Title: Chaetomium thermophilum BRO domain-containing protein 1 (CTHT_0034070) [G0S639]

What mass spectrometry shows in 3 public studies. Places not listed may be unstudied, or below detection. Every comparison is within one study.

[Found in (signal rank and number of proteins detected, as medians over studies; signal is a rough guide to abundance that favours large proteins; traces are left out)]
* mycelium: #880 of 3700 (1 study)
* cultured cells: #1700 of 5000 (1 study)

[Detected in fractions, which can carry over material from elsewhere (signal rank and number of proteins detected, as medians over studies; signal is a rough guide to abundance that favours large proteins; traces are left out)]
* cultured cells, high-molecular-weight SEC fractions: #640 of 3000 (1 study)